== Regulating synaptic membrane exocytosis protein 3 (Rims3), Mus musculus ==

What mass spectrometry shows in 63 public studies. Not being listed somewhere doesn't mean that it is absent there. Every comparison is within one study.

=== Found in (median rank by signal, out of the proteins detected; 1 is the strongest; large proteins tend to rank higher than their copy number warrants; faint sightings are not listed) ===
  midbrain | #1700 of 5100 (1 study)
  hypothalamus | #1900 of 6300 (5 studies, 1400 to 4000)
  cerebellum | #2400 of 6700 (4 studies, 2200 to 2700)
  frontal cortex | #2200 of 5400 (2 studies, 2000 to 2300)
  cortex | #2700 of 6700 (1 study)
  thalamus | #3200 of 8800 (1 study)
  nucleus accumbens | #2600 of 5400 (1 study)
  brain | #3000 of 6700 (20 studies, middle half 2800 to 3700)
  hippocampus | #3100 of 6700 (7 studies, 2400 to 5100)
  prefrontal cortex | #2900 of 5500 (2 studies, 2800 to 3000)
  striatum | #3400 of 7200 (4 studies, 1900 to 5500)
  cerebral cortex | #3400 of 6800 (5 studies, 2700 to 5100)
  corpus callosum | #3000 of 5100 (2 studies, 2600 to 3400)
  mini-oocytes | #3300 of 6000 (1 study)
  spinal cord | #3200 of 5400 (2 studies, 2400 to 3900)
  full-grown oocytes | #2800 of 4200 (1 study)
  cortical neurons (Mus musculus with West Nile virus) | #3300 of 4800 (1 study)
  MII oocytes | #3600 of 5200 (2 studies, 3500 to 3600)
  pancreatic islets | #4600 of 8400 (3 studies, 3800 to 5600)
  splenic red pulp macrophages | #4100 of 6400 (1 study)
  dorsal root ganglion | #5000 of 8800 (2 studies, 4400 to 5600)
  retina | #4200 of 6100 (1 study)
  kidney | #7100 of 11000 (1 study)

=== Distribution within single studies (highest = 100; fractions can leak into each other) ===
  brain 100, kidney 20, liver 17
  brain 100, spleen 31
  dorsal spinal cord 100, dorsal root ganglion 64, sciatic nerve 47
  tectum 100, striatum 83, frontal cortex 80, cerebellum 68, down to septum 33

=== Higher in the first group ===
  4 weeks vs 1 week of age — brain of C57BL/6J mice — 1.7x (n=9)

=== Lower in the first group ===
  8F mini-oocytes (day 21) vs in vivo fully grown oocytes — oocyte-like cells (mini-oocytes) induced in culture from mouse embryonic stem cells vs fully grown oocytes collected from ovaries of mice — 2.9x (n=3)

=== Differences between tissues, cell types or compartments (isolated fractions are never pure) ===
  isolated brain endothelial cells vs full brain tissue — Mus musculus — quantified only in Full brain (n=4)
  dorsal spinal cord vs dorsal root ganglia — Mus musculus — 1.6x higher (n=6)
  kidney vs brain — Mus musculus — 5.2x lower (n=2)
  liver vs brain — Mus musculus — 6.1x lower (n=2)

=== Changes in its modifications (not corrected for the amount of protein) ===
  S294 phosphorylation (Q80U57): 72 h of epiblast-like cell induction vs untreated — mouse embryonic stem cells (E14TG2a) differentiated towards epiblast-like cells — 2.7x higher (n=4)
  S297 phosphorylation (Q80U57): 72 h of epiblast-like cell induction vs untreated — mouse embryonic stem cells (E14TG2a) differentiated towards epiblast-like cells — 3.8x higher (n=4)
  S297 phosphorylation (Q80U57): low dose SKF vs vehicle — striatum of mice — 8x lower (n=4)